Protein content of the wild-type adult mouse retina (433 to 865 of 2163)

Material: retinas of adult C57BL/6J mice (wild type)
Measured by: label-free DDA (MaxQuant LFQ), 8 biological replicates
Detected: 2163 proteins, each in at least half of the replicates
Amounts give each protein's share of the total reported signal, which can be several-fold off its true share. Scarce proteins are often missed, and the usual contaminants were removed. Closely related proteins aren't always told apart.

symbol	protein	amount (%)	found in
Epb41	Protein 4.1	0.031	8/8
Fkbp1a	Peptidyl-prolyl cis-trans isomerase FKBP1A	0.031	8/8
Dync1h1	Cytoplasmic dynein 1 heavy chain 1	0.031	8/8
Atp5mk	ATP synthase F(0) complex subunit k, mitochondrial	0.031	6/8
Hk2	Hexokinase-2	0.031	8/8
Hibadh	3-hydroxyisobutyrate dehydrogenase, mitochondrial	0.031	8/8
Prpf19	Pre-mRNA-processing factor 19	0.031	8/8
Raly	RNA-binding protein Raly	0.03	8/8
Pcp2	Purkinje cell protein 2	0.03	8/8
Prkca	Protein kinase C alpha type	0.03	8/8
Ndufs2	NADH dehydrogenase [ubiquinone] iron-sulfur protein 2, mitochondrial	0.03	8/8
Capzb	F-actin-capping protein subunit beta	0.03	8/8
Ywhah	14-3-3 protein eta	0.03	8/8
Phpt1	14 kDa phosphohistidine phosphatase	0.03	8/8
Cct3	T-complex protein 1 subunit gamma	0.03	8/8
Bpnt1	3'(2'),5'-bisphosphate nucleotidase 1	0.03	8/8
Slc1a2	Excitatory amino acid transporter 2	0.03	8/8
Nudc	Nuclear migration protein nudC	0.03	8/8
Pdhb	Pyruvate dehydrogenase E1 component subunit beta, mitochondrial	0.03	8/8
Hacd3	Very-long-chain (3R)-3-hydroxyacyl-CoA dehydratase 3	0.03	8/8
Psmb6	Proteasome subunit beta type-6	0.03	8/8
Cbx1	Chromobox protein homolog 1	0.03	8/8
Map6	Microtubule-associated protein 6	0.029	8/8
Pa2g4	Proliferation-associated protein 2G4	0.029	8/8
Ap1b1	AP-1 complex subunit beta-1	0.029	8/8
Trim28	Transcription intermediary factor 1-beta	0.029	8/8
Atp5pf	ATP synthase peripheral stalk subunit F6, mitochondrial	0.029	8/8
Ca14	Carbonic anhydrase 14	0.029	8/8
Ddx1	ATP-dependent RNA helicase DDX1	0.029	8/8
Mapt	Microtubule-associated protein tau	0.029	8/8
Dpysl4	Dihydropyrimidinase-related protein 4	0.029	8/8
Hnrnpul2	Heterogeneous nuclear ribonucleoprotein U-like protein 2	0.029	8/8
Gng5	Guanine nucleotide-binding protein G(I)/G(S)/G(O) subunit gamma-5	0.029	6/8
Ndufs7	NADH dehydrogenase [ubiquinone] iron-sulfur protein 7, mitochondrial	0.029	8/8
Dlat	Dihydrolipoyllysine-residue acetyltransferase component of pyruvate dehydrogenase complex, mitochondrial	0.029	8/8
Cand1	Cullin-associated NEDD8-dissociated protein 1	0.028	8/8
Skp1	S-phase kinase-associated protein 1	0.028	8/8
Slc17a7	Vesicular glutamate transporter 1	0.028	8/8
Ewsr1	RNA-binding protein EWS	0.028	8/8
Psma3	Proteasome subunit alpha type-3	0.028	8/8
Psma6	Proteasome subunit alpha type-6	0.028	8/8
Acat1	Acetyl-CoA acetyltransferase, mitochondrial	0.028	8/8
Sarnp	SAP domain-containing ribonucleoprotein	0.028	8/8
Calb1	Calbindin	0.028	8/8
Mapre3	Microtubule-associated protein RP/EB family member 3	0.028	8/8
Pafah1b2	Platelet-activating factor acetylhydrolase IB subunit alpha2	0.028	8/8
Lta4h	Leukotriene A-4 hydrolase	0.028	8/8
Rplp1	Large ribosomal subunit protein P1	0.028	8/8
Ndufa7	NADH dehydrogenase [ubiquinone] 1 alpha subcomplex subunit 7	0.028	7/8
Psmb7	Proteasome subunit beta type-7	0.028	7/8
Pdha1	Pyruvate dehydrogenase E1 component subunit alpha, somatic form, mitochondrial	0.028	8/8
Bin1	Myc box-dependent-interacting protein 1	0.028	8/8
Fh	Fumarate hydratase, mitochondrial	0.028	8/8
Gpm6b	Neuronal membrane glycoprotein M6-b	0.028	8/8
Cryba2	Beta-crystallin A2	0.028	8/8
Npepps	Puromycin-sensitive aminopeptidase	0.027	8/8
Dpysl5	Dihydropyrimidinase-related protein 5	0.027	8/8
Rtcb	RNA-splicing ligase RtcB homolog	0.027	8/8
Sub1	Activated RNA polymerase II transcriptional coactivator p15	0.027	8/8
Eif4a2	Eukaryotic initiation factor 4A-II	0.027	8/8
Opn1sw	Short-wave-sensitive opsin 1	0.027	8/8
Ganab	Neutral alpha-glucosidase AB	0.027	8/8
Abca4	Retinal-specific phospholipid-transporting ATPase ABCA4	0.027	8/8
Pdxp	Chronophin	0.027	8/8
Atp5mj	ATP synthase F(0) complex subunit j, mitochondrial	0.027	6/8
Ndufa8	NADH dehydrogenase [ubiquinone] 1 alpha subcomplex subunit 8	0.027	8/8
Ctsd	Cathepsin D	0.027	8/8
Rpl15	Large ribosomal subunit protein eL15	0.027	8/8
Rgs9	Regulator of G-protein signaling 9	0.027	8/8
Rab10	Ras-related protein Rab-10	0.026	8/8
Akr1b1	Aldo-keto reductase family 1 member B1	0.026	8/8
Unc119	Protein unc-119 homolog A	0.026	8/8
Ppp2cb	Serine/threonine-protein phosphatase 2A catalytic subunit beta isoform	0.026	8/8
Ndufa6	NADH dehydrogenase [ubiquinone] 1 alpha subcomplex subunit 6	0.026	7/8
Myl6	Myosin light polypeptide 6	0.026	8/8
Rpl12	Large ribosomal subunit protein uL11	0.026	8/8
Psmb5	Proteasome subunit beta type-5	0.026	8/8
Mecp2	Methyl-CpG-binding protein 2	0.026	8/8
Sfxn5	Sideroflexin-5	0.026	8/8
Msn	Moesin	0.026	8/8
Ap2a2	AP-2 complex subunit alpha-2	0.026	8/8
Psmb4	Proteasome subunit beta type-4	0.026	8/8
Ndufs3	NADH dehydrogenase [ubiquinone] iron-sulfur protein 3, mitochondrial	0.026	8/8
Glod4	Glyoxalase domain-containing protein 4	0.026	8/8
Sae1	SUMO-activating enzyme subunit 1	0.026	8/8
Gnai2	Guanine nucleotide-binding protein G(i) subunit alpha-2	0.026	8/8
Add1	Alpha-adducin	0.025	8/8
Prkcsh	Glucosidase 2 subunit beta	0.025	8/8
Cadps	Calcium-dependent secretion activator 1	0.025	8/8
Rps3	Small ribosomal subunit protein uS3	0.025	8/8
Gpr37	Prosaposin receptor GPR37	0.025	8/8
Scgn	Secretagogin	0.025	8/8
Ndufs6	NADH dehydrogenase [ubiquinone] iron-sulfur protein 6, mitochondrial	0.025	8/8
Faim	Fas apoptotic inhibitory molecule 1	0.025	8/8
Lgalsl	Galectin-related protein	0.025	8/8
Ndufa13	NADH dehydrogenase [ubiquinone] 1 alpha subcomplex subunit 13	0.025	8/8
Dnaja2	DnaJ homolog subfamily A member 2	0.025	8/8
Rufy3	Protein RUFY3	0.025	8/8
Dnm2	Dynamin-2	0.025	4/8
Adh5	Alcohol dehydrogenase class-3	0.025	8/8
Ak1	Adenylate kinase isoenzyme 1	0.024	8/8
Eloc	Elongin-C	0.024	8/8
Erlin2	Erlin-2	0.024	8/8
Kpnb1	Importin subunit beta-1	0.024	8/8
Ilf3	Interleukin enhancer-binding factor 3	0.024	8/8
Prkaca	cAMP-dependent protein kinase catalytic subunit alpha	0.024	8/8
Rab11b/Rab11a	Ras-related protein Rab-11B	0.024	8/8
Tpt1	Translationally-controlled tumor protein	0.024	8/8
Rbbp4	Histone-binding protein RBBP4	0.024	8/8
Gatd3	Glutamine amidotransferase-like class 1 domain-containing protein 3, mitochondrial	0.024	8/8
Slc38a3	Sodium-coupled neutral amino acid transporter 3	0.024	8/8
Rps7	Small ribosomal subunit protein eS7	0.024	8/8
Phb1	Prohibitin 1	0.024	8/8
Pgrmc2	Membrane-associated progesterone receptor component 2	0.024	8/8
Nap1l1	Nucleosome assembly protein 1-like 1	0.024	8/8
Luc7l2	Putative RNA-binding protein Luc7-like 2	0.024	8/8
Hnrnph3	Heterogeneous nuclear ribonucleoprotein H3	0.024	8/8
Vat1l	Synaptic vesicle membrane protein VAT-1 homolog-like	0.024	8/8
C2cd2l	Phospholipid transfer protein C2CD2L	0.024	8/8
Tppp	Tubulin polymerization-promoting protein	0.024	8/8
Psma7	Proteasome subunit alpha type-7	0.024	8/8
Eef1g	Elongation factor 1-gamma	0.024	8/8
Septin8	Septin-8	0.024	8/8
G3bp2	Ras GTPase-activating protein-binding protein 2	0.024	8/8
Eef1b	Elongation factor 1-beta	0.023	8/8
Ndufa10	NADH dehydrogenase [ubiquinone] 1 alpha subcomplex subunit 10, mitochondrial	0.023	8/8
Kiaa0513	Uncharacterized protein KIAA0513	0.023	8/8
Acin1	Apoptotic chromatin condensation inducer in the nucleus	0.023	8/8
Ube2m	NEDD8-conjugating enzyme Ubc12	0.023	8/8
Psma1	Proteasome subunit alpha type-1	0.023	8/8
Gpx4	Phospholipid hydroperoxide glutathione peroxidase GPX4	0.023	8/8
Pygb	Glycogen phosphorylase, brain form	0.023	8/8
Idh3g	Isocitrate dehydrogenase [NAD] subunit gamma 1, mitochondrial	0.023	8/8
Ogdh	2-oxoglutarate dehydrogenase complex component E1	0.023	8/8
Mxra7	Matrix-remodeling-associated protein 7	0.023	8/8
Psmb2	Proteasome subunit beta type-2	0.023	8/8
Ndufb10	NADH dehydrogenase [ubiquinone] 1 beta subcomplex subunit 10	0.023	8/8
Dars1	Aspartate--tRNA ligase, cytoplasmic	0.023	8/8
Pitpna	Phosphatidylinositol transfer protein alpha isoform	0.023	8/8
Pabpc1	Polyadenylate-binding protein 1	0.023	8/8
Dync1i2	Cytoplasmic dynein 1 intermediate chain 2	0.023	8/8
Dnpep	Aspartyl aminopeptidase	0.023	8/8
Aldh5a1	Succinate-semialdehyde dehydrogenase, mitochondrial	0.023	8/8
Capza2	F-actin-capping protein subunit alpha-2	0.023	8/8
Rap1gds1	Rap1 GTPase-GDP dissociation stimulator 1	0.023	8/8
Snrpa	U1 small nuclear ribonucleoprotein A	0.023	8/8
Rps12	Small ribosomal subunit protein eS12	0.023	8/8
Hagh	Hydroxyacylglutathione hydrolase, mitochondrial	0.023	8/8
Ssb	Lupus La protein homolog	0.022	8/8
Fdps	Farnesyl pyrophosphate synthase	0.022	8/8
Acot7	Cytosolic acyl coenzyme A thioester hydrolase	0.022	8/8
Tomm70	Mitochondrial import receptor subunit TOM70	0.022	8/8
Tecr	Very-long-chain enoyl-CoA reductase	0.022	8/8
Abhd14b	Putative protein-lysine deacylase ABHD14B	0.022	8/8
Ndufs4	NADH dehydrogenase [ubiquinone] iron-sulfur protein 4, mitochondrial	0.022	8/8
Crybb3	Beta-crystallin B3	0.022	8/8
Rpl9	Large ribosomal subunit protein uL6	0.022	8/8
Cds2	Phosphatidate cytidylyltransferase 2	0.022	8/8
Pacsin2	Protein kinase C and casein kinase substrate in neurons protein 2	0.022	8/8
Psmd2	26S proteasome non-ATPase regulatory subunit 2	0.022	8/8
Ddx17	Probable ATP-dependent RNA helicase DDX17	0.022	8/8
Ilf2	Interleukin enhancer-binding factor 2	0.022	8/8
Hnrnph2	Heterogeneous nuclear ribonucleoprotein H2	0.022	8/8
Ptbp2	Polypyrimidine tract-binding protein 2	0.022	8/8
Slc24a1	Sodium/potassium/calcium exchanger 1	0.022	8/8
Me1	NADP-dependent malic enzyme	0.022	8/8
Rbm14	RNA-binding protein 14	0.022	8/8
Dazap1	DAZ-associated protein 1	0.022	8/8
Arhgdia	Rho GDP-dissociation inhibitor 1	0.022	8/8
Serbp1	SERPINE1 mRNA-binding protein 1	0.022	8/8
Igsf8	Immunoglobulin superfamily member 8	0.022	8/8
Rps3a	Small ribosomal subunit protein eS1	0.022	8/8
Fam98b	Protein FAM98B	0.022	8/8
Rad23b	UV excision repair protein RAD23 homolog B	0.021	8/8
Aars1	Alanine--tRNA ligase, cytoplasmic	0.021	8/8
Gstt1	Glutathione S-transferase theta-1	0.021	8/8
Rab7a	Ras-related protein Rab-7a	0.021	8/8
Atp2a2	Sarcoplasmic/endoplasmic reticulum calcium ATPase 2	0.021	8/8
Ddx3x/D1Pas1	ATP-dependent RNA helicase DDX3X	0.021	8/8
Ppp1cb	Serine/threonine-protein phosphatase PP1-beta catalytic subunit	0.021	8/8
Dlst	Dihydrolipoyllysine-residue succinyltransferase component of 2-oxoglutarate dehydrogenase complex, mitochondrial	0.021	8/8
Pfkm	ATP-dependent 6-phosphofructokinase, muscle type	0.021	8/8
Tpm3	Tropomyosin alpha-3 chain	0.021	8/8
Acsl6	Long-chain-fatty-acid--CoA ligase 6	0.021	8/8
Mpc2	Mitochondrial pyruvate carrier 2	0.021	8/8
Tra2b	Transformer-2 protein homolog beta	0.021	7/8
Ntm	Neurotrimin	0.021	8/8
Elob	Elongin-B	0.021	8/8
Hsd17b12	Very-long-chain 3-oxoacyl-CoA reductase	0.02	8/8
Coro1c	Coronin-1C	0.02	8/8
Ndufb4	NADH dehydrogenase [ubiquinone] 1 beta subcomplex subunit 4	0.02	8/8
Fbl	rRNA 2'-O-methyltransferase fibrillarin	0.02	8/8
Cap1	Adenylyl cyclase-associated protein 1	0.02	8/8
Pafah1b1	Platelet-activating factor acetylhydrolase IB subunit beta	0.02	8/8
Ass1	Argininosuccinate synthase	0.02	8/8
Pafah1b3	Platelet-activating factor acetylhydrolase IB subunit alpha1	0.02	8/8
Chmp4b	Charged multivesicular body protein 4b	0.02	8/8
Ndufa9	NADH dehydrogenase [ubiquinone] 1 alpha subcomplex subunit 9, mitochondrial	0.02	8/8
U2af2	Splicing factor U2AF 65 kDa subunit	0.02	8/8
Akr1a1	Aldo-keto reductase family 1 member A1	0.02	8/8
Dctn2	Dynactin subunit 2	0.02	8/8
Lin7c	Protein lin-7 homolog C	0.02	8/8
Hmgb3	High mobility group protein B3	0.02	7/8
Cd81	CD81 antigen	0.02	8/8
C1qbp	Complement component 1 Q subcomponent-binding protein, mitochondrial	0.02	8/8
Vapb	Vesicle-associated membrane protein-associated protein B	0.02	8/8
Tmsb4x	Thymosin beta-4	0.02	4/8
Bcap31	B-cell receptor-associated protein 31	0.02	7/8
Fam162a	Protein FAM162A	0.02	8/8
Gucy2e	Retinal guanylyl cyclase 1	0.02	8/8
Reep6	Receptor expression-enhancing protein 6	0.02	8/8
Septin11	Septin-11	0.02	8/8
Lypla1	Acyl-protein thioesterase 1	0.02	8/8
Ube2l3	Ubiquitin-conjugating enzyme E2 L3	0.02	8/8
Rab2a	Ras-related protein Rab-2A	0.02	8/8
Ndufb11	NADH dehydrogenase [ubiquinone] 1 beta subcomplex subunit 11, mitochondrial	0.019	8/8
Csnk2b	Casein kinase II subunit beta	0.019	8/8
Cnrip1	CB1 cannabinoid receptor-interacting protein 1	0.019	8/8
Echs1	Enoyl-CoA hydratase, mitochondrial	0.019	8/8
Cnga1	Cyclic nucleotide-gated channel alpha-1	0.019	8/8
Rpl22	Large ribosomal subunit protein eL22	0.019	7/8
Anp32b	Acidic leucine-rich nuclear phosphoprotein 32 family member B	0.019	8/8
Adsl	Adenylosuccinate lyase	0.019	8/8
U2af1/U2af1l4	Splicing factor U2AF 35 kDa subunit	0.019	8/8
Lmna	Prelamin-A/C	0.019	8/8
Psmb1	Proteasome subunit beta type-1	0.019	8/8
Ndufs8	NADH dehydrogenase [ubiquinone] iron-sulfur protein 8, mitochondrial	0.019	8/8
Obp1a	Odorant-binding protein 1a	0.019	8/8
Actr3	Actin-related protein 3	0.019	8/8
Cndp2	Cytosolic non-specific dipeptidase	0.019	8/8
Spr	Sepiapterin reductase	0.019	8/8
Ndrg1	Protein NDRG1	0.019	8/8
Rps2	Small ribosomal subunit protein uS5	0.019	8/8
Ina	Alpha-internexin	0.019	8/8
Rps5	Small ribosomal subunit protein uS7	0.019	8/8
Impg1	Interphotoreceptor matrix proteoglycan 1	0.019	8/8
Rps4x	Small ribosomal subunit protein eS4	0.019	8/8
Atp6v1f	V-type proton ATPase subunit F	0.018	8/8
Ppp1r7	Protein phosphatase 1 regulatory subunit 7	0.018	8/8
Naca	Nascent polypeptide-associated complex subunit alpha	0.018	8/8
Sfxn3	Sideroflexin-3	0.018	8/8
Pcmt1	Protein-L-isoaspartate(D-aspartate) O-methyltransferase	0.018	8/8
Ndufa5	NADH dehydrogenase [ubiquinone] 1 alpha subcomplex subunit 5	0.018	8/8
Tmed10	Transmembrane emp24 domain-containing protein 10	0.018	8/8
Ranbp1	Ran-specific GTPase-activating protein	0.018	8/8
Alyref/Alyref2	THO complex subunit 4	0.018	8/8
Snrnp70	U1 small nuclear ribonucleoprotein 70 kDa	0.018	8/8
Pgrmc1	Membrane-associated progesterone receptor component 1	0.018	8/8
Lasp1	LIM and SH3 domain protein 1	0.018	8/8
Rbm39	RNA-binding protein 39	0.018	8/8
Naxe	NAD(P)H-hydrate epimerase	0.018	8/8
Kars1	Lysine--tRNA ligase	0.018	8/8
Rcn2	Reticulocalbin-2	0.018	8/8
Anxa1	Annexin A1	0.018	8/8
Snrpn/Snrpb	Small nuclear ribonucleoprotein-associated protein N	0.018	8/8
Arf4	ADP-ribosylation factor 4	0.018	8/8
Psma4	Proteasome subunit alpha type-4	0.018	8/8
Thrap3	Thyroid hormone receptor-associated protein 3	0.018	8/8
Cops5	COP9 signalosome complex subunit 5	0.018	8/8
Tmed2	Transmembrane emp24 domain-containing protein 2	0.018	8/8
Rpn1	Dolichyl-diphosphooligosaccharide--protein glycosyltransferase subunit 1	0.018	8/8
G6pdx	Glucose-6-phosphate 1-dehydrogenase X	0.018	8/8
Vsnl1	Visinin-like protein 1	0.018	8/8
Rpl5	Large ribosomal subunit protein uL18	0.018	8/8
Gsta4	Glutathione S-transferase A4	0.018	8/8
Ppp1cc	Serine/threonine-protein phosphatase PP1-gamma catalytic subunit	0.018	8/8
Srrm1	Serine/arginine repetitive matrix protein 1	0.018	8/8
Ppib	Peptidyl-prolyl cis-trans isomerase B	0.018	8/8
Scamp1	Secretory carrier-associated membrane protein 1	0.018	8/8
Ybx3	Y-box-binding protein 3	0.018	8/8
Pde6d	Retinal rod rhodopsin-sensitive cGMP 3',5'-cyclic phosphodiesterase subunit delta	0.018	8/8
Msi1	RNA-binding protein Musashi homolog 1	0.018	8/8
Kif5b	Kinesin-1 heavy chain	0.017	8/8
Lrrc59	Leucine-rich repeat-containing protein 59	0.017	8/8
Syngr3	Synaptogyrin-3	0.017	8/8
Pnn	Pinin	0.017	8/8
Aak1	AP2-associated protein kinase 1	0.017	8/8
Api5	Apoptosis inhibitor 5	0.017	8/8
Napa	Alpha-soluble NSF attachment protein	0.017	8/8
Nudt21	Cleavage and polyadenylation specificity factor subunit 5	0.017	8/8
Tagln3	Transgelin-3	0.017	8/8
Ranbp3	Ran-binding protein 3	0.017	8/8
Eif2s1	Eukaryotic translation initiation factor 2 subunit 1	0.017	8/8
Eif4a3	Eukaryotic initiation factor 4A-III	0.017	8/8
Etfa	Electron transfer flavoprotein subunit alpha, mitochondrial	0.017	8/8
Kras	GTPase KRas	0.017	8/8
Oxct1	Succinyl-CoA:3-ketoacid coenzyme A transferase 1, mitochondrial	0.017	8/8
Selenbp1/Selenbp2	Methanethiol oxidase	0.017	8/8
Rps16	Small ribosomal subunit protein uS9	0.017	8/8
Syncrip	Heterogeneous nuclear ribonucleoprotein Q	0.017	8/8
Gnat2	Guanine nucleotide-binding protein G(t) subunit alpha-2	0.017	8/8
Arl6	ADP-ribosylation factor-like protein 6	0.017	8/8
Dcps	m7GpppX diphosphatase	0.017	8/8
Otub1	Ubiquitin thioesterase OTUB1	0.017	8/8
Usp5	Ubiquitin carboxyl-terminal hydrolase 5	0.017	8/8
Uqcr10	Cytochrome b-c1 complex subunit 9	0.017	6/8
Ago2	Protein argonaute-2	0.017	8/8
Ppp2ca	Serine/threonine-protein phosphatase 2A catalytic subunit alpha isoform	0.017	5/8
Tfg	TFG protein	0.017	8/8
Tmx1	Thioredoxin-related transmembrane protein 1	0.017	8/8
Tulp1	Tubby-related protein 1	0.017	8/8
Ndufs5	NADH dehydrogenase [ubiquinone] iron-sulfur protein 5	0.017	8/8
Acyp1	Acylphosphatase-1	0.017	8/8
Aldh9a1	4-trimethylaminobutyraldehyde dehydrogenase	0.017	8/8
Cmpk1	UMP-CMP kinase	0.017	8/8
Sf1	Splicing factor 1	0.017	8/8
Znf207	BUB3-interacting and GLEBS motif-containing protein ZNF207	0.017	8/8
Auh	Methylglutaconyl-CoA hydratase, mitochondrial	0.017	8/8
Uba2	SUMO-activating enzyme subunit 2	0.017	8/8
Sdhb	Succinate dehydrogenase [ubiquinone] iron-sulfur subunit, mitochondrial	0.016	8/8
Rbm8a	RNA-binding protein 8A	0.016	8/8
Sars1	Serine--tRNA ligase, cytoplasmic	0.016	8/8
Cp	Ceruloplasmin	0.016	8/8
Hnrnpdl	Heterogeneous nuclear ribonucleoprotein D-like	0.016	8/8
Etfb	Electron transfer flavoprotein subunit beta	0.016	8/8
Pabpn1	Polyadenylate-binding protein 2	0.016	8/8
Rps15a	Small ribosomal subunit protein uS8	0.016	8/8
Acsf2	Medium-chain acyl-CoA ligase ACSF2, mitochondrial	0.016	7/8
Nsfl1c	NSFL1 cofactor p47	0.016	8/8
Acp1	Low molecular weight phosphotyrosine protein phosphatase	0.016	8/8
Atp6v1g2	V-type proton ATPase subunit G 2	0.016	8/8
Arpc1a	Actin-related protein 2/3 complex subunit 1A	0.016	8/8
Gmfb	Glia maturation factor beta	0.016	8/8
Blmh	Bleomycin hydrolase	0.016	8/8
Gng13	Guanine nucleotide-binding protein G(I)/G(S)/G(O) subunit gamma-13	0.016	8/8
Rab1b	Ras-related protein Rab-1B	0.016	8/8
Bcat1	Branched-chain-amino-acid aminotransferase, cytosolic	0.016	8/8
Yars1	Tyrosine--tRNA ligase, cytoplasmic	0.016	8/8
Aifm1	Apoptosis-inducing factor 1, mitochondrial	0.016	8/8
Dynlrb1	Dynein light chain roadblock-type 1	0.016	8/8
Dctn1	Dynactin subunit 1	0.016	8/8
Rap1b	Ras-related protein Rap-1b	0.016	8/8
Ppid	Peptidyl-prolyl cis-trans isomerase D	0.016	8/8
Ndufa2	NADH dehydrogenase [ubiquinone] 1 alpha subcomplex subunit 2	0.016	8/8
Camk2b	Calcium/calmodulin-dependent protein kinase type II subunit beta	0.016	8/8
Oat	Ornithine aminotransferase, mitochondrial	0.016	8/8
Acaa2	3-ketoacyl-CoA thiolase, mitochondrial	0.016	8/8
Fkbp8	Peptidyl-prolyl cis-trans isomerase FKBP8	0.016	8/8
Add3	Gamma-adducin	0.016	8/8
Cpsf7	Cleavage and polyadenylation specificity factor subunit 7	0.016	7/8
Dlg4	Disks large homolog 4	0.016	8/8
Ppm1a	Protein phosphatase 1A	0.016	8/8
Tcea1	Transcription elongation factor A protein 1	0.016	8/8
Impg2	Interphotoreceptor matrix proteoglycan 2	0.016	8/8
Cryge/Crygf	Gamma-crystallin E	0.016	6/8
Nutf2	Nuclear transport factor 2	0.016	8/8
Ruvbl1	RuvB-like 1	0.016	8/8
Snrnp200	U5 small nuclear ribonucleoprotein 200 kDa helicase	0.016	8/8
Psat1	Phosphoserine aminotransferase	0.016	8/8
Gstm5	Glutathione S-transferase Mu 5	0.016	8/8
Grhpr	Glyoxylate reductase/hydroxypyruvate reductase	0.016	8/8
Fis1	Mitochondrial fission 1 protein	0.016	8/8
Psmc5	26S proteasome regulatory subunit 8	0.016	8/8
Sap18	Histone deacetylase complex subunit SAP18	0.016	8/8
Ndufv2	NADH dehydrogenase [ubiquinone] flavoprotein 2, mitochondrial	0.016	8/8
Snu13	NHP2-like protein 1	0.015	7/8
Rab5c	Ras-related protein Rab-5C	0.015	8/8
Rpl10a	Large ribosomal subunit protein uL1	0.015	8/8
Cfdp1	Craniofacial development protein 1	0.015	7/8
Ctbp1	C-terminal-binding protein 1	0.015	8/8
Tut4	Terminal uridylyltransferase 4	0.015	5/8
Fkbp3	Peptidyl-prolyl cis-trans isomerase FKBP3	0.015	8/8
Ppa2	Inorganic pyrophosphatase 2, mitochondrial	0.015	8/8
Rala	Ras-related protein Ral-A	0.015	8/8
Ndufa3	NADH dehydrogenase [ubiquinone] 1 alpha subcomplex subunit 3	0.015	8/8
Itpa	Inosine triphosphate pyrophosphatase	0.015	8/8
Farsa	Phenylalanine--tRNA ligase alpha subunit	0.015	8/8
Pgm2l1	Glucose 1,6-bisphosphate synthase	0.015	8/8
Mtpn	Myotrophin	0.015	8/8
Clu	Clusterin	0.015	8/8
Rbp1	Retinol-binding protein 1	0.015	8/8
Rab35	Ras-related protein Rab-35	0.015	6/8
Mapk1	Mitogen-activated protein kinase 1	0.015	8/8
Eef1d	Elongation factor 1-delta	0.015	8/8
Cops3	COP9 signalosome complex subunit 3	0.015	8/8
Ccar2	Cell cycle and apoptosis regulator protein 2	0.015	8/8
Ndufb9	NADH dehydrogenase [ubiquinone] 1 beta subcomplex subunit 9	0.015	8/8
Dync1li1	Cytoplasmic dynein 1 light intermediate chain 1	0.015	8/8
Hpca	Neuron-specific calcium-binding protein hippocalcin	0.015	8/8
Rph3a	Rabphilin-3A	0.015	8/8
Eif2s3x/Eif2s3y	Eukaryotic translation initiation factor 2 subunit 3, X-linked	0.015	8/8
Cops4	COP9 signalosome complex subunit 4	0.015	8/8
Atox1	Copper transport protein ATOX1	0.015	8/8
Ctsb	Cathepsin B	0.015	8/8
Ddb1	DNA damage-binding protein 1	0.015	8/8
Pdia4	Protein disulfide-isomerase A4	0.015	8/8
Dlg2	Disks large homolog 2	0.015	8/8
Opn1mw	Medium-wave-sensitive opsin 1	0.015	7/8
Msi2	RNA-binding protein Musashi homolog 2	0.015	8/8
Gars1	Glycine--tRNA ligase	0.015	8/8
Hadha	Trifunctional enzyme subunit alpha, mitochondrial	0.015	8/8
Crx	Cone-rod homeobox protein	0.015	8/8
Sf3b2	Splicing factor 3B subunit 2	0.015	8/8
Mtch2	Mitochondrial carrier homolog 2	0.015	8/8
Impdh2	Inosine-5'-monophosphate dehydrogenase 2	0.015	8/8
Fubp1	Far upstream element-binding protein 1	0.015	8/8
Magoh/Magohb	Protein mago nashi homolog	0.015	8/8
Atp6v1d	V-type proton ATPase subunit D	0.015	8/8
Rbbp9	Serine hydrolase RBBP9	0.015	8/8
Vps35	Vacuolar protein sorting-associated protein 35	0.015	8/8
Apoa1	Apolipoprotein A-I	0.015	8/8
Dnm3	Dynamin-3	0.014	8/8
Eif1/Eif1b	Eukaryotic translation initiation factor 1	0.014	8/8
Bub3	Mitotic checkpoint protein BUB3	0.014	8/8
Rhot1	Mitochondrial Rho GTPase 1	0.014	8/8
Ppme1	Protein phosphatase methylesterase 1	0.014	8/8
Cmas	N-acylneuraminate cytidylyltransferase	0.014	8/8
Prps1	Ribose-phosphate pyrophosphokinase 1	0.014	8/8
Gbe1	1,4-alpha-glucan-branching enzyme	0.014	8/8
Hspa12a	Heat shock 70 kDa protein 12A	0.014	8/8
Sgta	Small glutamine-rich tetratricopeptide repeat-containing protein alpha	0.014	8/8
Dnajc6	Auxilin	0.014	8/8
Acadm	Medium-chain specific acyl-CoA dehydrogenase, mitochondrial	0.014	8/8
Gps1	COP9 signalosome complex subunit 1	0.014	8/8
Ndufb5	NADH dehydrogenase [ubiquinone] 1 beta subcomplex subunit 5, mitochondrial	0.014	8/8
Ckap4	Cytoskeleton-associated protein 4	0.014	8/8
Cdh2	Cadherin-2	0.014	8/8
Ctnna1	Catenin alpha-1	0.014	8/8
Crybb1	Beta-crystallin B1	0.014	8/8
Pfas	Phosphoribosylformylglycinamidine synthase	0.014	8/8
Pycr3	Pyrroline-5-carboxylate reductase 3	0.014	8/8
Rnh1	Ribonuclease inhibitor	0.014	8/8
Adk	Adenosine kinase	0.014	8/8
Eif4h	Eukaryotic translation initiation factor 4H	0.014	8/8
Gnaz	Guanine nucleotide-binding protein G(z) subunit alpha	0.014	8/8
Gng7	Guanine nucleotide-binding protein G(I)/G(S)/G(O) subunit gamma-7	0.014	8/8
Elmod2	ELMO domain-containing protein 2	0.014	8/8
Nfasc	Neurofascin	0.014	8/8
Mtco1	Cytochrome c oxidase subunit 1	0.014	8/8
Psmc2	26S proteasome regulatory subunit 7	0.014	8/8
Serpina1a/Serpina1c	Alpha-1-antitrypsin 1-1	0.014	8/8
Ube2i	SUMO-conjugating enzyme UBC9	0.014	8/8
Psmd4	26S proteasome non-ATPase regulatory subunit 4	0.014	8/8